**Tandem affinity purification of C-terminally truncated INTS13 from EGF-stimulated human HEK293 Flp-In cells**

The INTS10-INTS13-INTS14 module of the Integrator complex is thought to connect this RNA polymerase II regulator to specific transcription factors. Epidermal growth factor activates receptor tyrosine kinase signalling and rapid transcription of immediate-early genes. Both the INTS13 C-terminal truncation line and the GFP control line were stimulated with EGF, then the tagged proteins were purified in two steps using StrepII and calmodulin-binding peptide tags.

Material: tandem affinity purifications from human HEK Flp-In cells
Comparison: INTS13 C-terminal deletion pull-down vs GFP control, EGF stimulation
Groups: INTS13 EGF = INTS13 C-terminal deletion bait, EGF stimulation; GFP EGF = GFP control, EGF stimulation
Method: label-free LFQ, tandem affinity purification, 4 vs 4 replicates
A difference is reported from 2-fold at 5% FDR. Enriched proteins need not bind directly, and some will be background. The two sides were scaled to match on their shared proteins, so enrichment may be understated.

Of 999 proteins tested, 20 were enriched.

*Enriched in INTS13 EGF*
ZNF687, Zinc finger protein 687 [5000x, 3/3 agree]
INTS14, Integrator complex subunit 14 [3200x, 4/4 agree]
INTS13, Integrator complex subunit 13 [2200x, 4/4 agree]
ZNF609, Zinc finger protein 609 [870x, 3/3 agree]
ZMYND8, MYND-type zinc finger-containing chromatin reader ZMYND8 [450x, 3/3 agree]
INTS10, Integrator complex subunit 10 [330x, 4/4 agree]
TSPYL2, Testis-specific Y-encoded-like protein 2 [270x, 3/3 agree]
ZNF608, Zinc finger protein 608 [90x, 4/4 agree]
CSNK2A1/CSNK2A3, Casein kinase II subunit alpha [68x, 4/4 agree]
DYNLL1, Dynein light chain 1, cytoplasmic [28x, 4/4 agree]
KPNA1, Importin subunit alpha-5 [10x, 3/3 agree]
GATAD2A, Transcriptional repressor p66-alpha [8.1x, 4/4 agree]
HSPA1A/HSPA1B, Heat shock 70 kDa protein 1A [5.6x, 4/4 agree]
CCAR2, Cell cycle and apoptosis regulator protein 2 [5.2x, 4/4 agree]
HSPA9, Stress-70 protein, mitochondrial [5.1x, 4/4 agree]

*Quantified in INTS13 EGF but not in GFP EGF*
ICE2, Little elongation complex subunit 2 [4/4 replicates]
ZEB1, Zinc finger E-box-binding homeobox 1 [4/4 replicates]
RRP7A, Ribosomal RNA-processing protein 7 homolog A [4/4 replicates]
ABHD12, Lysophosphatidylserine lipase ABHD12 [4/4 replicates]
EIF5, Eukaryotic translation initiation factor 5 [4/4 replicates]

ZNF687 was the most strongly enriched protein, ahead of the module subunits INTS14 and INTS13, followed by ZNF609, ZMYND8, INTS10, TSPYL2 and ZNF608. The transcription factor ZEB1 and the little elongation complex subunit ICE2 were detected only with the bait.